## PP_4870 – Azurin, Pseudomonas putida [Q88DF5]

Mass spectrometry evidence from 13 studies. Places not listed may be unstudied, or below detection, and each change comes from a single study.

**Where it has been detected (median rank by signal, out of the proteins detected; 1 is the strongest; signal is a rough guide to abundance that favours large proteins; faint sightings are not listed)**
- cultured cells [no. 450 of 2000 (13 studies, middle half 140 to 890)]

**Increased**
- evolved strain LSM1 vs parental strain JE3692, both in glucose minimal medium — cells of engineered Pseudomonas putida KT2440 strains — 8.7× (n=4)
- evolved strain LSM1 vs parental strain JE3692, both in high sugar mixture medium — cells of engineered Pseudomonas putida KT2440 strains — 1.6× (n=4)
- high sugar mixture vs glucose minimal medium, evolved strain LSM1 — cells of engineered Pseudomonas putida KT2440 strains — 1.7× (n=4)
- 24 h vs 8 h in tubes — Pseudomonas putida KT2440 engineered strain 2595 — 1.7× (n=3)
- CRISPRi PP_0812+PP_0813+PP_1317 vs control strain — Pseudomonas putida KT2440 CRISPRi strains engineered for isoprenol production — 1.7× (n=3)

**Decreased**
- p-coumarate added to D-alanine and L-malate vs D-alanine and L-malate alone — engineered Pseudomonas putida KT2440 strain grown in M9 minimal medium — 3.8× (n=3)
- isoprenol vs no isoprenol — Pseudomonas putida KT2440 strain HGL0496 cultured in M9 glucose medium — 4.6× (n=3)
- isoprenol vs no isoprenol — Pseudomonas putida KT2440 strain HGL0500 cultured in M9 glucose medium — 6× (n=3)
- isoprenol vs no isoprenol — Pseudomonas putida KT2440 strain HGL0638 cultured in M9 glucose medium — 6.1× (n=3)
- isoprenol vs no isoprenol — Pseudomonas putida KT2440 strain HGL0640 cultured in M9 glucose medium — 2.6× (n=3)
- 1 g/L isoprenol vs glucose — Pseudomonas putida KT2440 wild-type cells carrying plasmid pTE518 — 1.6× (n=2)
- 2 g/L isoprenol vs glucose — Pseudomonas putida KT2440 wild-type cells carrying plasmid pTE518 — 2× (n=2)
- 48 h vs 8 h in deepwell plates — Pseudomonas putida KT2440 engineered strain 2595 — 3.3× (n=3)
- CRISPRi of PP_0812, PP_0815 vs control strain — Pseudomonas putida KT2440 isoprenol-producing CRISPRi strains — 1.7× (n=3)
- CRISPRi PP_0368+PP_0751+PP_4189 vs control strain — Pseudomonas putida KT2440 CRISPRi strains engineered for isoprenol production — 1.9× (n=3)
- 50 uM PQQ vs DMSO, start-phase culture — Pseudomonas putida KT2440 cells — 2.5× (n=4)